## Bos taurus DYNC1LI1 (Dynein light intermediate chain)

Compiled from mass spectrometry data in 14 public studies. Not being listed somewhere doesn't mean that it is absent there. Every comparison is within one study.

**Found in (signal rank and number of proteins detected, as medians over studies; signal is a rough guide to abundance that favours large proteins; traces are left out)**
- 4-6 cell embryo	#200 of 1600 (1 study)
- 8-12 cell embryo	#320 of 1600 (1 study)
- arcuate nucleus	#680 of 4300 (1 study)
- oocytes	#350 of 840 (1 study)
- rumen epithelium	#740 of 3000 (1 study)
- anterior pituitary	#940 of 3800 (1 study)
- embryo	#660 of 1700 (1 study)
- submandibular gland	#920 of 3100 (1 study)
- testis	#1300 of 4400 (1 study)
- kidney	#1500 of 5200 (1 study)
- cumulus cells	#1000 of 2100 (1 study)
- granulosa cells	#1500 of 4100 (1 study)
- blastocyst	#1200 of 2200 (2 studies, 1100 to 1200)
- myoblasts	#2000 of 4800 (1 study)
- MDBK cells	#1700 of 3100 (1 study)
- MDBK cells (Bos taurus with Caprine alphaherpesvirus 1)	#1800 of 3100 (1 study)

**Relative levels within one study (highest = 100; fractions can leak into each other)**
- 4-6 cell embryo 100, 8-12 cell embryo 68, blastocyst 20